SCFD2 (Sec1 family domain containing 2), Sus scrofa

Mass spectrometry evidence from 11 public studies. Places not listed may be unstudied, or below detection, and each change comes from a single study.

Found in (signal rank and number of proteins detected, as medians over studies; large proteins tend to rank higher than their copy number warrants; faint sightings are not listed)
- pancreas: #1600 of 6500 (2 studies, 1300 to 1800)
- pituitary gland: #1900 of 6400 (1 study)
- breast: #1300 of 2200 (1 study)
- caudate nucleus: #2100 of 5100 (1 study)
- liver: #2600 of 5600 (1 study)
- pancreatic ductal organoids: #3400 of 8300 (1 study)
- cerebral cortex: #2800 of 4600 (1 study)
- left atrium: #3300 of 5200 (1 study)
- lung: #3600 of 6100 (1 study)
- lung: #3200 of 4600 (1 study)
- longissimus dorsi muscle: #3400 of 5100 (1 study)
- left ventricle: #3400 of 5000 (1 study)
- right ventricle: #3500 of 5000 (1 study)
- right atrium: #3600 of 5200 (1 study)

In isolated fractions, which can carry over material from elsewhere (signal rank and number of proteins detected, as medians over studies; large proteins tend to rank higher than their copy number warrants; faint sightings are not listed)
- breast, decellularized extracellular matrix: #250 of 1300 (1 study)